# Vitamin D-binding protein (GC), Homo sapiens [P02774] (entries 1 to 173 of 347)

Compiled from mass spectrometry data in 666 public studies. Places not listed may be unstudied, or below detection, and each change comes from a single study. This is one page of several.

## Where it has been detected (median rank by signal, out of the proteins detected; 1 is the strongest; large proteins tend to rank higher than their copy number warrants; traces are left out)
  amniotic fluid  #8 of 1700 (2 studies, 7 to 8)
  aqueous humor  #13 of 700 (7 studies, 10 to 40)
  surgical drain fluid  #21 of 1700 (1 study)
  vitreous humor  #14 of 600 (4 studies, 10 to 28)
  synovial membrane  #49 of 7000 (1 study)
  bronchoalveolar lavage fluid (Homo sapiens with Severe acute respiratory syndrome coronavirus 2)  #21 of 720 (1 study)
  cerebrospinal fluid  #20 of 680 (34 studies, middle half 17 to 26)
  gingival crevicular fluid  #24 of 880 (1 study)
  platelet-rich fibrin  #11 of 180 (1 study)
  drain fluid  #32 of 1500 (1 study)
  bronchoalveolar lavage fluid  #38 of 1800 (5 studies, 20 to 1200)
  lymph node  #42 of 2000 (1 study)
  wound fluid  #29 of 750 (1 study)
  nasal secretions  #40 of 1400 (1 study)
  chorionic villus  #29 of 680 (1 study)
  follicular fluid  #28 of 590 (2 studies)
  dental pulp  #34 of 870 (1 study)
  gingival crevicular fluid (Homo sapiens with microbial community)  #58 of 2500 (1 study)
  cerebrospinal fluid (Homo sapiens with Streptococcus pneumoniae)  #15 of 160 (1 study)
  uterine fluid  #61 of 2400 (1 study)
  lymph node perfusate  #48 of 1500 (1 study)
  aortic valve  #78 of 3800 (1 study)
  left atrium  #94 of 5300 (1 study)
  cord blood plasma  #16 of 150 (1 study)
  mural thrombus  #56 of 1700 (1 study)
  blood serum  #25 of 310 (37 studies, middle half 20 to 40)
  synovial fluid  #25 of 310 (3 studies, 23 to 49)
  sonicate fluid  #62 of 1900 (2 studies, 34 to 89)
  thoracic aorta  #130 of 6800 (1 study)
  dermal interstitial fluid  #56 of 1300 (1 study)
  anus  #79 of 2600 (1 study)
  blood plasma  #28 of 310 (81 studies, middle half 24 to 35)
  seroma fluid  #24 of 210 (1 study)
  pancreatic islets  #100 of 3600 (3 studies, 47 to 200)
  exhaled breath condensate  #29 of 270 (1 study)
  ocular surface  #70 of 1600 (1 study)
  abdominal aorta  #44 of 600 (1 study)
  pleura  #140 of 5500 (1 study)
  right atrium  #140 of 5200 (2 studies, 110 to 170)
  blood plasma (Homo sapiens with Severe acute respiratory syndrome coronavirus 2)  #34 of 290 (1 study)
  pancreatic tumor  #150 of 5100 (4 studies, 96 to 240)
  mammary gland  #64 of 950 (1 study)
  mitral valve  #90 of 1900 (2 studies, 31 to 150)
  paraganglioma  #140 of 3500 (1 study)
  dermis  #110 of 2300 (3 studies, 110 to 450)
  liver metastasis  #200 of 7000 (1 study)
  exhaled breath condensate (Homo sapiens with Mycobacterium tuberculosis)  #37 of 240 (1 study)
  tear fluid and conjunctival cells  #79 of 1100 (1 study)
  blood  #74 of 950 (3 studies, 44 to 530)
  skull  #160 of 4200 (2 studies)
  lymph  #40 of 250 (1 study)
  pancreatic neuroendocrine neoplasm  #220 of 7000 (1 study)
  prostate  #130 of 2500 (5 studies, 100 to 1400)
  kidney tubulointerstitium  #220 of 6800 (1 study)
  colon mucosa  #160 of 3700 (4 studies, 150 to 250)
  breast  #130 of 2300 (6 studies, 66 to 380)
  tumor interstitial fluid  #100 of 1400 (2 studies, 45 to 160)
  tear fluid  #130 of 2100 (8 studies, middle half 110 to 170)
  visceral adipose tissue  #140 of 2300 (3 studies, 31 to 180)
  pancreatic tumor stroma  #130 of 1900 (1 study)
  vertebra  #220 of 5700 (1 study)
  articular cartilage  #180 of 3800 (2 studies, 120 to 250)
  colon submucosa/wall  #170 of 3000 (1 study)
  coronary artery  #92 of 880 (1 study)
  seminal vesicle  #130 of 1800 (1 study)
  ovarian carcinoma  #210 of 4400 (1 study)
  intestine  #150 of 2200 (1 study)
  thyroid  #150 of 1900 (3 studies, 140 to 410)
  femoral artery  #200 of 3600 (1 study)
  olfactory mucosa  #200 of 3300 (1 study)
  skin  #190 of 2900 (13 studies, middle half 110 to 260)
  urine  #97 of 730 (15 studies, middle half 68 to 160)
  sural nerve  #110 of 920 (1 study)
  decidua  #160 of 1900 (1 study)
  pelvis  #280 of 5400 (1 study)
  metastatic tumor  #170 of 2100 (1 study)
  IVF culture medium  #36 of 88 (1 study)
  bile  #170 of 2000 (2 studies, 69 to 280)
  intermediate monocytes  #260 of 4100 (1 study)
  ovarian tumor  #350 of 7300 (3 studies, 100 to 680)
  meninges  #220 of 2800 (2 studies, 160 to 270)
  nasal mucosa  #210 of 2400 (2 studies, 160 to 250)
  saliva  #110 of 640 (14 studies, middle half 99 to 190)
  subcutaneous adipose tissue  #240 of 3100 (4 studies, 50 to 850)
  muscle-tendon tissue  #240 of 3000 (1 study)
  outer annulus fibrosus  #170 of 1500 (1 study)
  carotid artery  #150 of 1200 (2 studies, 71 to 230)
  thrombus  #150 of 1200 (1 study)
  left atrial appendage  #200 of 2200 (1 study)
  skull bone marrow  #290 of 4300 (1 study)
  carotid atherosclerotic plaque  #250 of 3000 (2 studies, 130 to 380)
  sputum  #140 of 960 (5 studies, 32 to 470)
  infrarenal aorta  #220 of 2300 (1 study)
  trigeminal ganglion  #220 of 2300 (1 study)
  cerebral thrombus  #110 of 530 (1 study)
  chorionic villi  #160 of 1100 (2 studies, 120 to 210)
  urinary bladder  #280 of 3100 (2 studies, 150 to 400)
  colon  #340 of 4300 (9 studies, middle half 160 to 1100)
  metastatic pancreatic ductal adenocarcinoma tumor  #470 of 7000 (1 study)
  medulloblastoma  #500 of 7700 (2 studies, 420 to 580)
  ileum  #340 of 3500 (1 study)
  glomeruli  #350 of 3800 (2 studies, 210 to 500)
  lung  #330 of 3200 (10 studies, middle half 100 to 550)
  appendix  #270 of 2000 (1 study)
  thyroid gland  #410 of 4100 (2 studies, 310 to 520)
  medulloblastoma tumor  #600 of 8300 (1 study)
  heart  #430 of 4200 (3 studies, 320 to 2900)
  cervix  #140 of 460 (1 study)
  uterosacral ligament  #210 of 870 (1 study)
  tumor  #560 of 6200 (1 study)
  pelvis bone marrow  #540 of 5500 (1 study)
  vertebral bone marrow  #200 of 760 (1 study)
  head and neck squamous cell carcinoma tumor  #710 of 9200 (1 study)
  right ventricle myocardium  #380 of 2600 (1 study)
  semen  #200 of 720 (1 study)
  placenta  #300 of 1600 (3 studies, 120 to 380)
  meningioma  #250 of 1100 (3 studies, 110 to 280)
  seminal plasma  #93 of 140 (1 study)
  left ventricle  #550 of 5000 (5 studies, 200 to 940)
  inner foreskin  #190 of 580 (1 study)
  interventricular septum  #580 of 5400 (1 study)
  outer foreskin  #200 of 600 (1 study)
  lung tumor  #580 of 4700 (5 studies, 160 to 1300)
  saliva (microbial community with Homo sapiens)  #290 of 1100 (1 study)
  myocardium  #460 of 2800 (1 study)
  vagina (microbial community with Homo sapiens)  #200 of 520 (1 study)
  platelets  #500 of 3100 (5 studies, 340 to 960)
  liver  #620 of 4700 (20 studies, middle half 410 to 820)
  pancreatic tumor epithelium  #510 of 3200 (1 study)
  pancreatic stroma  #410 of 2000 (1 study)
  tonsil  #550 of 3600 (2 studies, 100 to 1000)
  left ventricle myocardium  #390 of 1700 (2 studies, 200 to 580)
  melanoma  #770 of 6100 (2 studies, 360 to 1200)
  colorectal tumor  #630 of 4000 (5 studies, 190 to 2000)
  ovary  #600 of 3600 (2 studies, 110 to 1100)
  right atrial appendage  #640 of 3900 (1 study)
  heart left ventricle  #570 of 3100 (5 studies, 280 to 750)
  oral squamous cell carcinoma tissue  #420 of 1700 (1 study)
  vertebra bone marrow  #760 of 5400 (1 study)
  liver spheroids  #800 of 5900 (1 study)
  esophagus  #710 of 4600 (4 studies, 370 to 1800)
  buccal epithelial cells  #220 of 440 (1 study)
  ascending colon  #510 of 2300 (1 study)
  breast milk  #230 of 460 (1 study)
  upper respiratory tract swabs (Homo sapiens with Severe acute respiratory syndrome coronavirus 2)  #380 of 1200 (1 study)
  amnion  #500 of 2100 (1 study)
  kidney stone  #220 of 400 (1 study)
  skeletal muscle  #520 of 2200 (15 studies, middle half 380 to 780)
  inner annulus fibrosus  #350 of 970 (1 study)
  placental villi (Homo sapiens with Zika virus)  #640 of 3200 (1 study)
  anterior lens capsule  #840 of 5500 (1 study)
  placental villi  #650 of 3200 (1 study)
  vertebral bone  #220 of 360 (1 study)
  adrenal gland  #910 of 6300 (3 studies, 570 to 1500)
  glomerulus  #440 of 1400 (5 studies, 250 to 880)
  peripheral nerve  #260 of 450 (1 study)
  type 2 skeletal muscle fibers  #540 of 1900 (1 study)
  skeletal muscle interstitial fluid  #240 of 380 (1 study)
  endometrium  #790 of 4000 (1 study)
  breast tumor  #720 of 3200 (9 studies, middle half 570 to 760)
  intervertebral disc (Homo sapiens with Mycobacterium tuberculosis)  #480 of 1400 (1 study)
  skeletal muscle fibers  #620 of 2300 (4 studies, 460 to 960)
  hepatocytes  #800 of 3500 (7 studies, 170 to 1100)
  bile duct  #710 of 2800 (2 studies, 420 to 1000)
  hepatocyte spheroids  #760 of 3200 (3 studies, 170 to 1800)
  high-grade glioma  #940 of 4600 (1 study)
  type 1 skeletal muscle fibers  #620 of 1900 (1 study)
  blood platelets  #620 of 1900 (3 studies, 590 to 1300)
  gingiva  #540 of 1400 (1 study)
  fibroblastic foci  #640 of 2000 (2 studies, 490 to 800)
  adrenal medulla  #710 of 2400 (1 study)
  naive T cells  #1100 of 5400 (1 study)
  vestibular schwannoma  #340 of 530 (1 study)